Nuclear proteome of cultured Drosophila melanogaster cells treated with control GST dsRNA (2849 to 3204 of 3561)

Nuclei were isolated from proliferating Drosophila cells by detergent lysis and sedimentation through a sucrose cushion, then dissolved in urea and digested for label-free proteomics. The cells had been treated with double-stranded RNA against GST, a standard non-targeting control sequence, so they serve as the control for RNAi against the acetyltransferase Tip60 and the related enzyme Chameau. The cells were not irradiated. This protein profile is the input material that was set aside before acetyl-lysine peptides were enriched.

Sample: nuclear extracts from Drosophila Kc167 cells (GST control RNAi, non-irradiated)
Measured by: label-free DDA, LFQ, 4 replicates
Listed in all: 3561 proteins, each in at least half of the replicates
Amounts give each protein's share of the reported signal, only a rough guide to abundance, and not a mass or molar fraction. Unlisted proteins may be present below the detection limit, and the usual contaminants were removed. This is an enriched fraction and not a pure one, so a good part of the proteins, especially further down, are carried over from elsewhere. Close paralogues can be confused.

CG43427 (Uncharacterized protein CG43427): 14 ppm, found in 3 of 4; Ifrd1 (Interferon-related developmental regulator 1): 14 ppm, found in 2 of 4; Eip55E (Ecdysone-induced protein 55E, isoform A): 14 ppm, found in 3 of 4; Ndc80 (Kinetochore protein NDC80): 14 ppm; Dmel\CG1236 (Glyoxylate reductase/hydroxypyruvate reductase): 14 ppm; Vav (Protein vav): 14 ppm; EG:22E5.5 (SD06560p): 14 ppm; BEST:GH11240 (Bifunctional purine biosynthesis protein ATIC): 14 ppm, found in 2 of 4; Chrac-16 (Chromatin accessibility complex 16kD protein): 14 ppm, found in 3 of 4; Dmel\CG11436 (LD19190p): 14 ppm; Df31 (Anon1A4): 14 ppm, found in 3 of 4; por (Protein-serine O-palmitoleoyltransferase porcupine): 14 ppm, found in 3 of 4; NdufAF4 (NADH dehydrogenase [ubiquinone] 1 alpha subcomplex assembly factor 4): 14 ppm; Prosbeta6 (Proteasome subunit beta type-1): 14 ppm, found in 3 of 4; Sh3beta (SH3 domain-binding glutamic acid-rich protein homolog): 14 ppm; Sk2 (sphingosine kinase): 14 ppm; drk (Growth factor receptor-bound protein 2): 14 ppm, found in 3 of 4; Tfb5 (General transcription and DNA repair factor IIH subunit TFB5): 14 ppm; icln (Methylosome subunit pICln): 14 ppm; MCPH1 (LD43341p): 14 ppm; Fkbp12 (Peptidyl-prolyl cis-trans isomerase Fkbp12): 14 ppm; Lint-1 (L(3)mbt interacting protein 1, isoform A): 14 ppm, found in 3 of 4; Rim2 (Mitochondrial carrier protein Rim2): 14 ppm.
Pomp (GEO05038p1): 14 ppm; Timm29 (RE03721p): 14 ppm; Atg5 (Autophagy protein 5): 14 ppm, found in 3 of 4; casp (Caspar, isoform C): 14 ppm; Mfap1 (Microfibrillar-associated protein 1): 13 ppm, found in 3 of 4; rl (Mitogen-activated protein kinase ERK-A): 13 ppm; Lamtor2 (Ragulator complex protein LAMTOR2 homolog): 13 ppm, found in 3 of 4; msi (Musashi, isoform H): 13 ppm, found in 3 of 4; Dmel\CG14650 (LD26442p): 13 ppm; Reps (RALBP1 associated Eps domain containing, isoform B): 13 ppm, found in 3 of 4; pins (LD33695p): 13 ppm; Dmel\CG12746 (RE23632p): 13 ppm, found in 3 of 4; waw (Translation factor waclaw, mitochondrial): 13 ppm, found in 3 of 4; mIF3 (IP07950p): 13 ppm; mthl4 (Probable G-protein coupled receptor Mth-like 4): 13 ppm, found in 3 of 4; tef (Protein teflon): 13 ppm; Grip75 (Gamma-tubulin complex component 4 homolog): 13 ppm; cg15011 (LD05244p): 13 ppm; Mocs2B (Molybdopterin synthase catalytic subunit): 13 ppm; Mpc1 (Mitochondrial pyruvate carrier 1): 13 ppm, found in 3 of 4; CG8833 (G patch domain-containing protein 1 homolog): 13 ppm; br (Broad-complex core protein isoforms 1/2/3/4/5): 13 ppm, found in 3 of 4; Dmel\CG9581 (GH19483p): 13 ppm.
LPCAT (Lysophosphatidylcholine acyltransferase): 13 ppm, found in 3 of 4; cerv (Cervantes, isoform A): 13 ppm, found in 2 of 4; FCHo2 (Uncharacterized protein, isoform A): 13 ppm, found in 3 of 4; rush (Pleckstrin homology domain-containing family F member 1 homolog): 13 ppm, found in 3 of 4; Dmel\CG14005 (Uncharacterized protein, isoform B): 13 ppm; Cwc25 (Cwc25): 13 ppm; Dmel\CG5515 (FI08802p): 13 ppm; Ankrd49 (Ankyrin repeat domain-containing protein 49): 13 ppm, found in 3 of 4; Gclc (Glutamate--cysteine ligase): 13 ppm, found in 3 of 4; Nmda1 (GH12715p): 13 ppm, found in 3 of 4; CG5721 (Armadillo repeat-containing protein 6 homolog): 13 ppm; mub (Mushroom-body expressed, isoform D): 13 ppm, found in 3 of 4; mRpL42 (Mitochondrial ribosomal protein L42, isoform A): 13 ppm, found in 3 of 4; Kdm4A (Probable lysine-specific demethylase 4A): 13 ppm; MED20 (Mediator of RNA polymerase II transcription subunit 20): 13 ppm; MED17 (Mediator of RNA polymerase II transcription subunit 17): 13 ppm, found in 3 of 4; Dmel\CG14696 (Arrestin_C domain-containing protein): 13 ppm; Fim (Fimbrin): 13 ppm; Lamtor3 (Ragulator complex protein LAMTOR3 homolog): 13 ppm; Dmel\CG34179 (Uncharacterized protein, isoform A): 13 ppm; STUB1 (Carboxy terminus of Hsp70-interacting protein): 13 ppm; mRpL33 (Large ribosomal subunit protein bL33m): 13 ppm, found in 3 of 4; Dmel\CG3808 (RRM domain-containing protein): 12 ppm.
DCTN4-p62 (Dynactin 4, p62 subunit): 12 ppm; Ada2b (Transcriptional adapter 2b): 12 ppm; CG5815 (Protein SPT2 homolog): 12 ppm, found in 3 of 4; Mis12 (Mis12): 12 ppm; Hgsnat (Heparan-alpha-glucosaminide N-acetyltransferase, isoform A): 12 ppm; Dmel\CG5608 (Protein VAC14 homolog): 12 ppm, found in 3 of 4; Dgp-1 (Dgp-1, isoform A): 12 ppm; PolD3 (DNA polymerase delta subunit 3): 12 ppm; anon-EST:fe1H12 (Uncharacterized protein, isoform D): 12 ppm, found in 3 of 4; AP-1gamma (AP-1 complex subunit gamma): 12 ppm; cyri (GH09096p): 12 ppm; Tbcd (Tubulin-specific chaperone D): 12 ppm, found in 3 of 4; mRRF1 (Ribosome-recycling factor, mitochondrial): 12 ppm; Su(var)3-9 (Histone-lysine N-methyltransferase Su(var)3-9): 12 ppm, found in 3 of 4; Dmel\CG5850 (Uncharacterized protein, isoform C): 12 ppm, found in 3 of 4; EndoGI (Endonuclease G inhibitor, isoform A): 12 ppm; enc (Protein encore): 12 ppm; Paics (Bifunctional phosphoribosylaminoimidazole carboxylase/phosphoribosylaminoimidazole succinocarboxamide synthetase): 12 ppm; Cyp12e1 (Probable cytochrome P450 12e1, mitochondrial): 12 ppm; Rpp25 (FI09323p): 12 ppm, found in 2 of 4; MED15 (Mediator of RNA polymerase II transcription subunit 15): 12 ppm; sd (Protein scalloped): 12 ppm; Wsck (Putative inactive tyrosine-protein kinase Wsck): 12 ppm, found in 3 of 4.
PIG-X (Phosphatidylinositol glycan anchor biosynthesis class X, isoform B): 12 ppm; flfl (Serine/threonine-protein phosphatase 4 regulatory subunit 3): 12 ppm, found in 3 of 4; Tpr2 (Tetratricopeptide repeat protein 2): 12 ppm, found in 3 of 4; mr (Anaphase-promoting complex subunit 2): 12 ppm; TMPK (Thymidylate kinase): 12 ppm, found in 3 of 4; chinmo (Zinc finger protein chinmo): 12 ppm; rngo (AT13091p): 12 ppm, found in 3 of 4; S2P (Metallo endopeptidase): 12 ppm, found in 2 of 4; Paf-AHalpha (Platelet-activating factor acetylhydrolase IB subunit beta homolog): 12 ppm, found in 3 of 4; TfIIFbeta (General transcription factor IIF subunit 2): 12 ppm; Alg-2 (Apoptosis-linked gene-2): 12 ppm; Uggt (UDP-glucose:glycoprotein glucosyltransferase): 12 ppm, found in 3 of 4; Dmel\CG10916 (LD46221p): 12 ppm, found in 3 of 4; P58IPK (LD25575p): 12 ppm, found in 3 of 4; Ranbp16 (Ran-binding protein 16): 12 ppm; SNF4Agamma (LD22662p): 12 ppm; Kyat (FI04487p): 12 ppm; Dmel\CG5276 (CG5276 protein): 12 ppm, found in 3 of 4; CLS (Probable cardiolipin synthase (CMP-forming)): 12 ppm, found in 3 of 4; CG3884 (RE21371p): 12 ppm, found in 3 of 4; Dmel\CG8366 (RE54151p): 12 ppm; Dek (Dek, isoform A): 12 ppm; fabp (Fatty acid binding protein, isoform C): 12 ppm, found in 3 of 4.
spas (Spastin): 12 ppm; CG2614 (eEF1A lysine and N-terminal methyltransferase homolog): 12 ppm, found in 3 of 4; CG1161 (Uncharacterized protein CG1161): 12 ppm, found in 3 of 4; par-6 (LD29223p): 11 ppm, found in 3 of 4; NtR (NtR, isoform B): 11 ppm, found in 3 of 4; Dmel\CG12279 (Sulfurtransferase): 11 ppm, found in 3 of 4; Dmel\CG5805 (GH22160p): 11 ppm, found in 2 of 4; mRpL22 (Large ribosomal subunit protein uL22m): 11 ppm, found in 2 of 4; homer (Homer): 11 ppm; Hibadh (3-hydroxyisobutyrate dehydrogenase, mitochondrial): 11 ppm, found in 2 of 4; alph (Alphabet, isoform A): 11 ppm, found in 3 of 4; CG14722 (WD repeat-containing protein 55 homolog): 11 ppm; galla-2 (MIP18 family protein galla-2): 11 ppm, found in 3 of 4; l(3)neo38 (LP14345p): 11 ppm, found in 3 of 4; Cg4707 (LD29879p): 11 ppm; Mau2 (MAU2 chromatid cohesion factor homolog): 11 ppm; Ccdc6 (LD23434p): 11 ppm, found in 3 of 4; del (Protein deadlock): 11 ppm, found in 3 of 4; fzy (Cell division cycle protein 20 homolog): 11 ppm; rhea (Rhea, isoform H): 11 ppm, found in 2 of 4; Dmel\CG44774 (Uncharacterized protein, isoform A): 11 ppm, found in 3 of 4; Dmel\CG16903 (LD24704p): 11 ppm; MICU3 (Uncharacterized protein, isoform B): 11 ppm, found in 3 of 4.
fs(1)K10 (DNA-binding protein K10): 11 ppm, found in 2 of 4; Dmel\CG11839 (ZNF380 coiled-coil domain-containing protein): 11 ppm; Dmel\CG5068 (Protein phosphatase methylesterase 1): 11 ppm, found in 3 of 4; Got1 (Glutamate oxaloacetate transaminase 1, isoform A): 11 ppm; BcDNA:RH08992 (RH08992p): 11 ppm; Dmel\CG11267 (10 kDa heat shock protein, mitochondrial): 11 ppm, found in 3 of 4; Dmel\CG14174 (DUF4477 domain-containing protein): 11 ppm, found in 3 of 4; mmy (UDP-N-acetylglucosamine diphosphorylase): 11 ppm, found in 3 of 4; HDAC6 (Histone deacetylase 6, isoform E): 11 ppm; Dmel\CG8321 (LD43023p): 11 ppm, found in 3 of 4; Osbp (Oxysterol-binding protein): 11 ppm; Dmel\CG30389 (Uncharacterized protein, isoform A): 11 ppm; Apt1 (palmitoyl-protein hydrolase): 11 ppm; CG11016 (Uncharacterized protein, isoform B): 11 ppm; Prx4 (thioredoxin-dependent peroxiredoxin): 11 ppm; CG32795 (Transmembrane protein 120 homolog): 11 ppm; Dmel\CG11560 (Uncharacterized protein, isoform A): 11 ppm, found in 3 of 4; CG13690 (Ribonuclease H2 subunit A): 11 ppm; Synj (phosphoinositide 5-phosphatase): 11 ppm, found in 3 of 4; CG7741 (CWF19-like protein 1 homolog): 11 ppm, found in 3 of 4; Prosbeta7 (Proteasome subunit beta type-4): 11 ppm; mio (GATOR2 complex protein Mio): 11 ppm, found in 3 of 4; sub (Kinesin-like protein subito): 11 ppm.
AnxB11 (Annexin B11): 11 ppm; Qsox1 (Sulfhydryl oxidase): 11 ppm, found in 3 of 4; PPP4R2r (Serine/threonine-protein phosphatase 4 regulatory subunit 2): 11 ppm; MET30 (WD repeat domain-containing protein 83): 11 ppm; Stam (Jak pathway signal transduction adaptor molecule): 11 ppm; CG9213 (CWF19-like protein 2 homolog): 11 ppm; Srp19 (Signal recognition particle 19 kDa protein): 11 ppm; Dmel\CG7692 (Uncharacterized protein, isoform C): 11 ppm; Syx16 (Syntaxin 16): 11 ppm; Bet1 (Blocked early in transport 1, isoform A): 10 ppm, found in 3 of 4; Nak (Numb-associated kinase, isoform A): 10 ppm, found in 3 of 4; scramb1 (Phospholipid scramblase): 10 ppm, found in 3 of 4; CYC4 (RING-type E3 ubiquitin transferase): 10 ppm, found in 3 of 4; Dmel\CG3198 (RH42690p): 10 ppm; 0670/06 (LD24362p): 10 ppm, found in 3 of 4; Shc (DShc protein): 10 ppm; Rif1 (Telomere-associated protein RIF1): 10 ppm, found in 3 of 4; Rnp4F (RNA-binding protein 4F): 10 ppm, found in 3 of 4; aru (Arouser, isoform C): 10 ppm, found in 3 of 4; Dmel\CG6180 (GH25425p): 10 ppm, found in 2 of 4; Dip-B (Dipeptidase B, isoform A): 10 ppm; anon-WO0118547.327 (Uncharacterized protein, isoform A): 10 ppm, found in 3 of 4; Rtnl1 (Reticulon-like protein): 10 ppm.
Dmel\CG12768 (FI03846p): 10 ppm; PolZ1 (DNA polymerase zeta catalytic subunit): 10 ppm; Ercc1 (DNA excision repair protein ERCC-1): 10 ppm, found in 3 of 4; rhi (Chromo domain-containing protein rhino): 10 ppm, found in 3 of 4; Ltn1 (E3 ubiquitin-protein ligase listerin): 10 ppm, found in 3 of 4; Wnt5 (Protein Wnt-5): 10 ppm; Dmel\CG6013 (GH10002p): 10 ppm, found in 3 of 4; Tcs5 (non-specific serine/threonine protein kinase): 10 ppm, found in 2 of 4; nxf2 (Nuclear RNA export factor 2): 9.9 ppm; Wdr37 (WD repeat-containing protein 37): 9.9 ppm, found in 2 of 4; CAP (CAP, isoform V): 9.9 ppm, found in 2 of 4; mon2 (Protein MON2 homolog): 9.9 ppm; Dmel\CG31917 (RE52596p2): 9.8 ppm, found in 3 of 4; Vps37B (LD45836p): 9.8 ppm, found in 3 of 4; Dmel\CG6766 (Endoplasmic reticulum lectin 1): 9.8 ppm, found in 3 of 4; SerRS (serine--tRNA ligase): 9.8 ppm; I-2 (Inhibitor-2): 9.8 ppm, found in 2 of 4; koko (Kokopelli, isoform B): 9.8 ppm; 312 (312, isoform A): 9.7 ppm; p115 (General vesicular transport factor p115): 9.7 ppm, found in 3 of 4; CSN5 (COP9 signalosome complex subunit 5): 9.7 ppm, found in 3 of 4; Ptp69D (Tyrosine-protein phosphatase 69D): 9.7 ppm, found in 3 of 4; Dmel\CG11710 (Uncharacterized protein, isoform B): 9.7 ppm.
ana3 (Protein rotatin homolog): 9.7 ppm, found in 3 of 4; PIG-F (Phosphatidylinositol glycan anchor biosynthesis class F): 9.7 ppm, found in 2 of 4; Dmel\CG7341 (LD14783p): 9.7 ppm, found in 2 of 4; sty (Protein sprouty): 9.7 ppm, found in 3 of 4; hpo (Serine/threonine-protein kinase hippo): 9.7 ppm; CG30492 (Uncharacterized protein, isoform D): 9.7 ppm; wcy (WW domain-containing adapter protein with coiled-coil homolog): 9.6 ppm, found in 3 of 4; RhoGEF4 (LD03170p): 9.6 ppm, found in 3 of 4; lqf (Liquid facets, isoform G): 9.6 ppm; Dmel\CG33170 (IP15859p): 9.6 ppm, found in 3 of 4; Rel (Nuclear factor NF-kappa-B p110 subunit): 9.6 ppm, found in 3 of 4; mRpL54 (Large ribosomal subunit protein mL54): 9.6 ppm, found in 3 of 4; Dmel\CG8311 (dolichol kinase): 9.5 ppm, found in 2 of 4; CG6482 (Peptide deformylase): 9.4 ppm, found in 3 of 4; Dmel\CG8490 (FI16743p1): 9.4 ppm, found in 3 of 4; Ell (RNA polymerase II elongation factor Ell): 9.3 ppm, found in 2 of 4; Prim2 (DNA primase large subunit): 9.3 ppm, found in 3 of 4; Dmel\CG17343 (Cell division cycle protein 26 homolog): 9.3 ppm, found in 3 of 4; EP2317 (Uncharacterized protein, isoform A): 9.3 ppm, found in 2 of 4; Wdr62 (WD repeat domain 62, isoform G): 9.3 ppm, found in 3 of 4; 152078_at (glutaryl-CoA dehydrogenase (ETF)): 9.2 ppm, found in 3 of 4; Set8 (Histone-lysine N-methyltransferase Set8): 9.2 ppm; Dhfr (Dihydrofolate reductase): 9.1 ppm, found in 2 of 4.
Ucp4A (RH64870p): 9.1 ppm, found in 3 of 4; Sec6 (Exocyst complex component 3): 9.1 ppm, found in 2 of 4; JhI-26 (Juvenile hormone-inducible protein 26): 9.1 ppm, found in 3 of 4; Dmel\CG11858 (Peptidyl-prolyl cis-trans isomerase): 9.1 ppm, found in 2 of 4; Polr3H (DNA-directed RNA polymerase III subunit RPC8): 9 ppm, found in 3 of 4; LRR (Leucine-rich repeat, isoform C): 9 ppm, found in 3 of 4; Prosbeta4 (Proteasome subunit beta): 9 ppm; armi (Probable RNA helicase armi): 9 ppm, found in 3 of 4; Pmm2 (Phosphomannomutase): 9 ppm, found in 3 of 4; BcDNA:GH02340 (Uncharacterized protein, isoform B): 9 ppm, found in 3 of 4; cert (Ceramide transfer protein): 9 ppm, found in 3 of 4; HUWE1 (Uncharacterized protein, isoform G): 9 ppm, found in 2 of 4; Dmel\CG17224 (FI09636p): 8.9 ppm, found in 3 of 4; MsrA (Peptide methionine sulfoxide reductase): 8.9 ppm, found in 3 of 4; Exo84 (Exocyst 84, isoform A): 8.9 ppm, found in 2 of 4; NTH1 (Endonuclease III homolog): 8.9 ppm, found in 3 of 4; CG13811 (Uncharacterized protein, isoform E): 8.9 ppm, found in 3 of 4; Dmel\CG8237 (LD27256p): 8.9 ppm; BcDNA:RE60135 (U6 snRNA-associated Sm-like protein LSm5): 8.9 ppm, found in 2 of 4; wmd (Serine-threonine kinase receptor-associated protein): 8.8 ppm, found in 3 of 4; Dmel\CG6769 (LD10434p): 8.8 ppm, found in 3 of 4; Dmel\CG10949 (GH22016p): 8.8 ppm; Synd (LD46328p): 8.8 ppm, found in 2 of 4.
Dmel\CG5516 (RE18415p): 8.8 ppm, found in 2 of 4; AP-1mu (Adaptor protein complex 1, mu subunit): 8.8 ppm, found in 3 of 4; Dpit47 (DNA polymerase interacting tetratricopeptide repeat-containing, protein of 47 kDa): 8.8 ppm, found in 2 of 4; Pdpr (FI22513p1): 8.8 ppm, found in 3 of 4; hdm (Protein hold'em): 8.7 ppm, found in 2 of 4; grau (Transcription factor grauzone): 8.7 ppm, found in 3 of 4; mei-S332 (Shugoshin): 8.7 ppm, found in 3 of 4; dgt6 (Augmin complex subunit dgt6): 8.7 ppm, found in 3 of 4; dgt4 (Augmin complex subunit dgt4): 8.6 ppm, found in 3 of 4; Cndp2 (Carnosine dipeptidase 2, isoform A): 8.6 ppm, found in 3 of 4; LIMK1 (LIM domain kinase 1): 8.6 ppm, found in 3 of 4; CG2159 (GH16843p): 8.6 ppm, found in 3 of 4; PolZ2 (DNA polymerase zeta subunit 2): 8.6 ppm; Dmel\CG6843 (Cir_N domain-containing protein): 8.6 ppm, found in 2 of 4; Dmel\CG1105 (LD44267p): 8.6 ppm, found in 3 of 4; fmt (Fiery mountain, isoform B): 8.6 ppm; Jheh2 (Epoxide hydrolase): 8.6 ppm, found in 2 of 4; ALiX (ALG-2 interacting protein X): 8.6 ppm, found in 3 of 4; Mettl14 (N(6)-adenosine-methyltransferase non-catalytic subunit METTL14): 8.6 ppm, found in 2 of 4; Lerp (Lysosomal enzyme receptor protein): 8.5 ppm, found in 3 of 4; cta (Guanine nucleotide-binding protein subunit alpha homolog): 8.5 ppm, found in 3 of 4; Usp16-45 (Ubiquitin carboxyl-terminal hydrolase 16/45): 8.5 ppm, found in 3 of 4; mRpL36 (Ribosomal protein): 8.5 ppm, found in 2 of 4.
CG15332 (DM7 family protein CG15332): 8.5 ppm, found in 3 of 4; l(2)k01209 (Uridine kinase): 8.4 ppm, found in 3 of 4; CG12258 (LD33178p): 8.4 ppm, found in 3 of 4; vito (Nucleolar protein 12): 8.4 ppm; AMPKalpha (Non-specific serine/threonine protein kinase): 8.4 ppm, found in 3 of 4; P5CDh1 (Multifunctional fusion protein): 8.3 ppm; da (Protein daughterless): 8.3 ppm, found in 3 of 4; hyd (E3 ubiquitin-protein ligase hyd): 8.3 ppm, found in 3 of 4; stau (Maternal effect protein staufen): 8.3 ppm, found in 3 of 4; PNPase (polyribonucleotide nucleotidyltransferase): 8.3 ppm; Cnep1r2 (Nuclear envelope phosphatase-regulatory subunit 1 homolog): 8.3 ppm, found in 3 of 4; MED6 (Mediator of RNA polymerase II transcription subunit 6): 8.3 ppm, found in 3 of 4; CG5235 (MOXD1 homolog 1): 8.2 ppm; Su(var)3-3 (Possible lysine-specific histone demethylase 1): 8.2 ppm; Dmel\CG1620 (Uncharacterized protein, isoform A): 8.2 ppm, found in 2 of 4; MED18 (Mediator of RNA polymerase II transcription subunit 18): 8.2 ppm, found in 2 of 4; spn-F (Protein spindle-F): 8.2 ppm; Pex12 (Peroxisome assembly protein 12): 8.1 ppm; Gorab (RAB6-interacting golgin): 8.1 ppm, found in 3 of 4; Elp2 (Elongator complex protein 2): 8.1 ppm, found in 3 of 4; Gga (Golgi-localized, gamma-adaptin ear containing, ARF binding protein): 8.1 ppm, found in 3 of 4; Dmel\CG9171 (RE67001p): 8.1 ppm; Dmel\CG5776 (LD25466p): 8.1 ppm, found in 3 of 4.
Dmel\CG13603 (GH22341p): 8.1 ppm, found in 2 of 4; BcDNA:RH34302 (GEO09602p1): 8.1 ppm, found in 2 of 4; CG12134 (WD repeat-containing protein 89): 8 ppm; ics (Icarus, isoform A): 8 ppm; Atat (Alpha-tubulin N-acetyltransferase 1): 8 ppm, found in 3 of 4; CG12167 (Uncharacterized protein, isoform B): 8 ppm, found in 3 of 4; strat (Guanine nucleotide exchange factor MSS4 homolog): 8 ppm, found in 2 of 4; alc (Alicorn, isoform A): 8 ppm; Kdm4B (Probable lysine-specific demethylase 4B): 8 ppm; Dmel\CG2063 (LP07727p): 7.9 ppm; Sse (separase): 7.9 ppm, found in 2 of 4; Dmel\CG9135 (CG9135 protein): 7.9 ppm, found in 2 of 4; Gel (Gelsolin): 7.9 ppm, found in 2 of 4; Dmel\CG15908 (Synaptic plasticity regulator PANTS): 7.9 ppm, found in 3 of 4; Nrg (Neuroglian): 7.9 ppm, found in 3 of 4; rgn (BcDNA.GH11973): 7.9 ppm, found in 3 of 4; nod (Kinesin-like protein Nod): 7.8 ppm, found in 3 of 4; mEFG1 (Elongation factor G, mitochondrial): 7.8 ppm, found in 3 of 4; Pgant1 (Polypeptide N-acetylgalactosaminyltransferase 1): 7.8 ppm, found in 3 of 4; Golgin245 (Golgin-245): 7.8 ppm, found in 2 of 4; Dmel\CG1965 (LD29489p): 7.8 ppm, found in 3 of 4; UbcE2H (Ubiquitin-conjugating enzyme E2 H): 7.8 ppm, found in 3 of 4; Pgant35A (Polypeptide N-acetylgalactosaminyltransferase 35A): 7.7 ppm.
Nubpl (Iron-sulfur cluster transfer protein Nubpl): 7.7 ppm, found in 3 of 4; ssh (Protein phosphatase Slingshot): 7.7 ppm, found in 3 of 4; Mcm10 (Protein MCM10 homolog): 7.7 ppm; Fit1 (Unc-112-related protein): 7.7 ppm, found in 3 of 4; Roc1a (RING-box protein 1A): 7.6 ppm, found in 2 of 4; sowah (Sosondowah, isoform G): 7.6 ppm; Dmel\CG12065 (GH15213p): 7.6 ppm; Baldspot (Very long chain fatty acid elongase 6): 7.6 ppm; Ccm3 (Cerebral cavernous malformation 3): 7.6 ppm, found in 2 of 4; Dmel\CG12773 (Solute carrier family 12 member 8): 7.6 ppm, found in 3 of 4; Tango1 (Transport and Golgi organization protein 1): 7.6 ppm; Dmel\CG15445 (LD38858p): 7.5 ppm, found in 2 of 4; SH3PX1 (Sorting nexin): 7.5 ppm, found in 3 of 4; CG8858 (Proteasome-associated protein ECM29 homolog): 7.5 ppm; P5cr (Pyrroline-5-carboxylate reductase): 7.5 ppm, found in 3 of 4; anon-WO0118547.367 (3-oxoacyl-[acyl-carrier-protein] synthase): 7.5 ppm, found in 3 of 4; CC8 (LD32860p): 7.5 ppm, found in 2 of 4; thr (Protein three rows): 7.5 ppm; Dmel\CG4332 (Lipid scramblase CLPTM1L): 7.5 ppm, found in 2 of 4; Psc (Polycomb group protein Psc): 7.5 ppm; Dmel\CG12818 (RH64960p): 7.4 ppm; Art3 (Arginine methyltransferase 3, isoform B): 7.4 ppm, found in 3 of 4; FBgn 33734 (LD23856p): 7.4 ppm.
Ufsp2 (Probable Ufm1-specific protease 2): 7.4 ppm, found in 2 of 4; kat80 (Katanin p80 WD40 repeat-containing subunit B1): 7.4 ppm, found in 2 of 4; gammaSnap1 (Gamma-soluble NSF attachment protein): 7.4 ppm; raptor (Raptor, isoform B): 7.3 ppm; NdufAF1 (Complex I intermediate-associated protein 30, mitochondrial): 7.2 ppm, found in 2 of 4; sip1 (Septin-interacting protein 1): 7.2 ppm, found in 3 of 4; yata (N-terminal kinase-like protein): 7.2 ppm, found in 2 of 4; vih (Ubiquitin-conjugating enzyme E2 C): 7.2 ppm, found in 2 of 4; Pop4 (Ribonuclease P protein subunit p29): 7.2 ppm; Vta1 (Vacuolar protein sorting-associated protein VTA1 homolog): 7.2 ppm, found in 2 of 4; Wwox (WW domain-containing oxidoreductase): 7.2 ppm, found in 3 of 4.